**CLB5 (S-phase entry cyclin-5) in Saccharomyces cerevisiae**

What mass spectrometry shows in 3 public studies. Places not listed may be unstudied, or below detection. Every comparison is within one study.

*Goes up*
  clarified lysate of Saccharomyces cerevisiae BY4742 cells from log-phase culture | desiccated and rehydrated soluble fraction vs total lysate | 2x (n=3)

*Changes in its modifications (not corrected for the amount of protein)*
  S126 phosphorylation (P30283): Saccharomyces cerevisiae wild-type cells grown in synthetic dextrose complete medium | nitrogen starvation vs exponential growth, wild type | 1.8x lower (n=6)
  S28 phosphorylation (P30283): Saccharomyces cerevisiae wild-type cells grown in synthetic dextrose complete medium | nitrogen starvation vs exponential growth, wild type | 2.3x lower (n=6)
  S70 phosphorylation (P30283): Saccharomyces cerevisiae cells grown in synthetic dextrose complete medium | rapamycin for 1 h vs untreated, in npr1 deletion cells | 1.7x lower (n=3)
  S70 phosphorylation (P30283): Saccharomyces cerevisiae wild-type cells grown in synthetic dextrose complete medium | nitrogen starvation vs exponential growth, wild type | 1.7x lower (n=6)